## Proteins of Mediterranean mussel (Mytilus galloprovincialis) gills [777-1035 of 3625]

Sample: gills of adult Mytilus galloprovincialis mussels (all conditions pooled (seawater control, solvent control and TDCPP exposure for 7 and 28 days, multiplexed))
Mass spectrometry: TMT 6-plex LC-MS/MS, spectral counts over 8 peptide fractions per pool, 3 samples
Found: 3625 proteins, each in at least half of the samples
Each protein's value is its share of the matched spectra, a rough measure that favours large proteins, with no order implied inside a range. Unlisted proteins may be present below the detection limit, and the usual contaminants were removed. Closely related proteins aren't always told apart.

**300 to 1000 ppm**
AM593_03898, Chitin-binding type-4 domain-containing protein
AM593_04984, Uncharacterized protein
AM593_08280, Uncharacterized protein
AM593_10450, C-type lectin domain-containing protein
AM593_10491, peptidylprolyl isomerase
AM593_10804, Dynein light chain
apelB, Apextrin-like protein
FREP_G1.8, Fibrinogen-related protein
MGAL_10B002933, Endoplasmic reticulum resident protein 29
MGAL_10B003759, Protein transport protein Sec31A
MGAL_10B003787, Carboxylic ester hydrolase
MGAL_10B003826, Leucine-rich repeat-containing protein 16
MGAL_10B004683, 60S ribosomal protein L13
MGAL_10B005773, cAMP-dependent protein kinase regulator
MGAL_10B006083, Dynein axonemal light chain 1
MGAL_10B007446, Uncharacterized protein
MGAL_10B007939, mitogen-activated protein kinase kinase
MGAL_10B009015, Ion transport domain-containing protein
MGAL_10B009140, CD109 antigen
MGAL_10B009328, Galectin
MGAL_10B010122, Contactin 1
MGAL_10B011361, Saposin
MGAL_10B012253, Fumarylacetoacetase
MGAL_10B014408, Speckle targeted PIP5K1A-regulated poly(A) polymerase
MGAL_10B015536, Ig-like domain-containing protein
MGAL_10B016271, Solute carrier family 25 (Mitochondrial phosphate transporter), member 23/24/25/41
MGAL_10B016791, BEACH-type PH domain-containing protein
MGAL_10B017705, 60S ribosomal protein L27
MGAL_10B017881, glutathione transferase
MGAL_10B017926, Ribosomal protein L15
MGAL_10B017931, Phosphatidylinositol transfer protein N-terminal domain-containing protein
MGAL_10B018132, Uncharacterized protein
MGAL_10B020196, NAD-dependent protein deacylase
MGAL_10B020945, Uncharacterized protein
MGAL_10B021822, Metalloendopeptidase
MGAL_10B022806, Dipeptidase
MGAL_10B022968, Heterogeneous nuclear ribonucleoprotein G
MGAL_10B023883, Tyrosine-protein kinase
MGAL_10B024018, Heterogeneous nuclear ribonucleoprotein A1/A3
MGAL_10B025326, GDP-mannose 4,6 dehydratase
MGAL_10B026679, Apextrin C-terminal domain-containing protein
MGAL_10B026829, Uncharacterized protein
MGAL_10B028609, Uncharacterized protein
MGAL_10B029158, Glutathione reductase
MGAL_10B031059, Ras-related protein Rab-14
MGAL_10B032754, Maleylacetoacetate isomerase
MGAL_10B032881, Actin-related protein 2/3 complex subunit 5
MGAL_10B033404, Serine/threonine-protein phosphatase
MGAL_10B033650, Uncharacterized protein
MGAL_10B034037, dynamin GTPase
MGAL_10B034982, Protein disulfide isomerase family A, member 5
MGAL_10B035031, Transporter
MGAL_10B035565, Calpain-5
MGAL_10B035596, Uncharacterized protein
MGAL_10B035934, Charged multivesicular body protein 4
MGAL_10B036620, Glutamate synthase (NADPH/NADH)
MGAL_10B036759, Eukaryotic translation initiation factor 3 subunit D
MGAL_10B037768, protein-lysine 6-oxidase
MGAL_10B038442, Serine/threonine-protein phosphatase
MGAL_10B038689, non-specific serine/threonine protein kinase
MGAL_10B040134, Dynein heavy chain, axonemal
MGAL_10B040928, dolichyl-diphosphooligosaccharide--protein glycotransferase
MGAL_10B041254, Peptide chain release factor subunit 3
MGAL_10B042154, Uncharacterized protein
MGAL_10B042321, Collagen, type IV, alpha
MGAL_10B044473, Cytochrome b-c1 complex subunit 6
MGAL_10B045976, Collagen, type I, alpha
MGAL_10B046844, 10 kDa heat shock protein, mitochondrial
MGAL_10B046898, Protein kinase domain-containing protein
MGAL_10B047774, Calmodulin
MGAL_10B048093, Annexin
MGAL_10B048552, RRM domain-containing protein
MGAL_10B048686, Protein TBATA
MGAL_10B048882, Cytochrome b5
MGAL_10B048926, DUF4795 domain-containing protein
MGAL_10B049415, DnaJ homolog subfamily A member 2
MGAL_10B051379, Aspartate--tRNA ligase, cytoplasmic
MGAL_10B051816, Erythrocyte membrane protein band 4.1
MGAL_10B055204, Large ribosomal subunit protein uL15
MGAL_10B056809, Formyltetrahydrofolate dehydrogenase
MGAL_10B057028, Tyrosine--tRNA ligase
MGAL_10B057153, Cytosolic nonspecific dipeptidase
MGAL_10B057303, Dimethylargininase
MGAL_10B057883, Leucine-rich repeat-containing protein 23
MGAL_10B058180, Uncharacterized protein
MGAL_10B058556, long-chain-fatty-acid--CoA ligase
MGAL_10B058888, Guanine nucleotide-binding protein G(s) subunit alpha
MGAL_10B060270, Poly [ADP-ribose] polymerase
MGAL_10B061343, CCHC-type domain-containing protein
MGAL_10B061518, Tyrosine-protein kinase
MGAL_10B061985, DPY30 domain-containing protein
MGAL_10B062503, Endophilin-B
MGAL_10B062823, protein-synthesizing GTPase
MGAL_10B064131, A-kinase anchor protein 2 C-terminal domain-containing protein
MGAL_10B064385, Sm protein B
MGAL_10B065648, Coactosin-like protein
MGAL_10B066744, Proteasome subunit beta
MGAL_10B067211, small monomeric GTPase
MGAL_10B067948, SH3 domain-binding glutamic acid-rich protein
MGAL_10B068040, Bifunctional polynucleotide phosphatase/kinase
MGAL_10B070386, RNA helicase
MGAL_10B071292, Proteasome subunit beta
MGAL_10B071667, 26S proteasome regulatory subunit T6
MGAL_10B072032, Calnexin
MGAL_10B072946, Uncharacterized protein
MGAL_10B073646, Xaa-Pro aminopeptidase
MGAL_10B074313, Splicing factor, arginine/serine-rich 7
MGAL_10B074677, Thioredoxin peroxidase
MGAL_10B075712, Large ribosomal subunit protein eL33
MGAL_10B075831, Uncharacterized protein
MGAL_10B075923, Nidogen (Entactin)
MGAL_10B075933, Pericentriolar material 1 protein
MGAL_10B076451, Cathepsin B-like cysteine proteinase
MGAL_10B076916, Phosphoinositide phospholipase C
MGAL_10B077546, alpha-L-fucosidase
MGAL_10B079328, Calcium binding protein 39
MGAL_10B079922, Guanine nucleotide-binding protein subunit alpha
MGAL_10B080493, Hemicentin
MGAL_10B080878, Uncharacterized protein
MGAL_10B081404, Uncharacterized protein
MGAL_10B081828, thioredoxin-disulfide reductase (NADPH)
MGAL_10B083291, alanine transaminase
MGAL_10B083913, Vesicle-associated membrane protein-associated protein A
MGAL_10B083936, Transporter
MGAL_10B084032, H-type lectin domain-containing protein
MGAL_10B085388, Guanine nucleotide-binding protein G(I)/G(S)/G(T) subunit beta-1
MGAL_10B086191, Cytosolic nonspecific dipeptidase
MGAL_10B087486, 60S ribosomal protein L7a
MGAL_10B088434, D-3-phosphoglycerate dehydrogenase
MGAL_10B088456, Proteasome subunit beta
MGAL_10B089353, non-specific serine/threonine protein kinase
MGAL_10B089656, Glycerol-3-phosphate dehydrogenase
MGAL_10B089820, Metalloendopeptidase
MGAL_10B091000, S-phase kinase-associated protein 1
MGAL_10B092198, CUB domain-containing protein
MGAL_10B092349B, Splicing factor 3B subunit 1
MGAL_10B092396A, Laminin G domain-containing protein
MGAL_10B092482, Signal transducer and activator of transcription 5B
MgC1q44, Putative C1q domain containing protein MgC1q44

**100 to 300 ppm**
A0A0K0PUP6, Shell nacre collagen-like protein 1
AM593_02179, Nucleolar protein 56
AM593_06463, Small ribosomal subunit protein eS28
MGAL_10B001490, Ribose-phosphate pyrophosphokinase
MGAL_10B001637, Uncharacterized protein
MGAL_10B004225, Apoptosis inhibitor 5
MGAL_10B004297, 116 kDa U5 small nuclear ribonucleoprotein component
MGAL_10B005756, Uncharacterized protein
MGAL_10B006969, MYCBP-associated protein
MGAL_10B008365, PDZ GRASP-type domain-containing protein
MGAL_10B008439, Nuclear pore complex protein Nup210
MGAL_10B009236, Uncharacterized protein
MGAL_10B009482, Transmembrane protein 143
MGAL_10B009913, Arfaptin
MGAL_10B010943, Succinate--CoA ligase
MGAL_10B011172, 2-amino-3-carboxymuconate-6-semialdehyde decarboxylase
MGAL_10B011219, Chitinase
MGAL_10B011448, Dynein axonemal intermediate chain 4
MGAL_10B011576, Protein transport protein SEC24
MGAL_10B011758, Tripartite motif-containing protein 2/3
MGAL_10B012158, Radial spoke 3 protein
MGAL_10B012457, Uncharacterized protein
MGAL_10B013248, Uncharacterized protein
MGAL_10B014054, Phosphomannomutase
MGAL_10B014763, CCDC113/CCDC96 coiled-coil domain-containing protein
MGAL_10B016278, Peptidyl-prolyl cis-trans isomerase
MGAL_10B016282, Ubiquitin-conjugating enzyme E2 variant
MGAL_10B016697, Uncharacterized protein
MGAL_10B018343, Fibronectin type-III domain-containing protein
MGAL_10B018591, Gasdermin pore forming domain-containing protein
MGAL_10B019345, Prostaglandin-H2 D-isomerase / glutathione transferase
MGAL_10B020123, ATP synthase F(0) complex subunit e, mitochondrial
MGAL_10B020586, FERM domain-containing protein
MGAL_10B021315, Uncharacterized protein
MGAL_10B022145, Cysteine dioxygenase
MGAL_10B022464, Dynein heavy chain, axonemal
MGAL_10B024937, SAM domain-containing protein
MGAL_10B025907, Large ribosomal subunit protein eL21
MGAL_10B028716, DUF1330 domain-containing protein
MGAL_10B028760, Nicotinate phosphoribosyltransferase
MGAL_10B028876, ZMYND11
MGAL_10B029064, SCP domain-containing protein
MGAL_10B029378, Ubiquitin carboxyl-terminal hydrolase 9/24
MGAL_10B029615, NADH dehydrogenase [ubiquinone] 1 alpha subcomplex subunit 9, mitochondrial
MGAL_10B030467, Uncharacterized protein
MGAL_10B032290, Transporter
MGAL_10B033792, Signal recognition particle subunit SRP68
MGAL_10B034159, non-specific serine/threonine protein kinase
MGAL_10B034270, Uncharacterized protein
MGAL_10B034650, Calcium/calmodulin-dependent protein kinase type IV
MGAL_10B034793, Cytosolic prostaglandin-E synthase
MGAL_10B035905, Sorting nexin-3
MGAL_10B036886, 26S proteasome regulatory subunit N2
MGAL_10B037495, UBC core domain-containing protein
MGAL_10B037556, Cilia- and flagella-associated protein 97
MGAL_10B038663, Adenosylhomocysteinase
MGAL_10B039014, Tropomodulin
MGAL_10B040746, U1 small nuclear ribonucleoprotein 70 kDa
MGAL_10B040765, Collagen, type V/XI/XXIV/XXVII, alpha
MGAL_10B041648, VWFA domain-containing protein
MGAL_10B043474, RNA-binding protein Musashi
MGAL_10B044394, ADP-ribosylation factor-like protein 3
MGAL_10B046055, Selenide, water dikinase
MGAL_10B047639, SHSP domain-containing protein
MGAL_10B047733, Dynein regulatory complex subunit 3
MGAL_10B048599, 4a-hydroxytetrahydrobiopterin dehydratase
MGAL_10B049361, Sorting nexin
MGAL_10B052895, GH29D-like beta-sandwich domain-containing protein
MGAL_10B053858, Chromobox protein 1
MGAL_10B054022, Dihydrolipoyllysine-residue succinyltransferase component of 2-oxoglutarate dehydrogenase complex, mitochondrial
MGAL_10B055166, Probable aminopeptidase NPEPL1
MGAL_10B056765, Bifunctional purine biosynthesis protein ATIC
MGAL_10B056787, Domain of unknown function with conserved HDNR motif domain-containing protein
MGAL_10B057599, RRM domain-containing protein
MGAL_10B059876, DnaJ homolog subfamily C member 3
MGAL_10B061119, Protein kinase domain-containing protein
MGAL_10B061151, Pre-mRNA-processing factor 19
MGAL_10B061854, Cilia-and flagella-associated protein 96
MGAL_10B063064, Protocadherin Fat 4
MGAL_10B064526, Calponin-homology (CH) domain-containing protein
MGAL_10B066337, THD domain-containing protein
MGAL_10B068987, Glycine cleavage system P protein
MGAL_10B069018, Aspartate beta-hydroxylase
MGAL_10B069087, ABC-type glutathione-S-conjugate transporter
MGAL_10B069453, Coronin
MGAL_10B069846, THO complex subunit 4
MGAL_10B070007, Fumarylacetoacetase-like C-terminal domain-containing protein
MGAL_10B070038, Thioredoxin-like protein 1
MGAL_10B070117, mitogen-activated protein kinase
MGAL_10B070291, Large subunit ribosomal protein L37e
MGAL_10B073588, Fragile X mental retardation protein
MGAL_10B074721, Dynein light chain roadblock
MGAL_10B076324, UspA domain-containing protein
MGAL_10B078269, Leucine zipper transcription factor-like protein 1
MGAL_10B079550, Large ribosomal subunit protein eL30
MGAL_10B080464, Ras-related protein Rab-8A
MGAL_10B081789, peptidylprolyl isomerase
MGAL_10B081893, Uncharacterized protein
MGAL_10B082626, Palmitoyl-protein thioesterase 1
MGAL_10B084131, Nesprin-1
MGAL_10B084225, PFL domain-containing protein
MGAL_10B084403, Death-associated protein 1
MGAL_10B084903, PARP-type domain-containing protein
MGAL_10B086824, Uncharacterized protein
MGAL_10B086930, Eukaryotic translation initiation factor 3 subunit G
MGAL_10B086985, phosphoglucomutase (alpha-D-glucose-1,6-bisphosphate-dependent)
MGAL_10B088253, Cytochrome b-c1 complex subunit 7
MGAL_10B088269, Dynein heavy chain, axonemal
MGAL_10B088625, CUB domain-containing protein
MGAL_10B088877, Nascent polypeptide-associated complex subunit alpha
MGAL_10B089442, UV excision repair protein RAD23
MGAL_10B089618, arginine--tRNA ligase
MGAL_10B089827, Histone-binding protein RBBP4
MGAL_10B090850, asparagine--tRNA ligase
MGAL_10B091771, Solute carrier family 3 (Neutral and basic amino acid transporter), member 1
MGAL_10B092256A, RHD domain-containing protein
MGAL_10B092334A, Calponin-homology (CH) domain-containing protein
MGAL_10B092381A, Uncharacterized protein
MGAL_10B092435, Y-box-binding protein 1
MGAL_10B092677, c-Myc-binding protein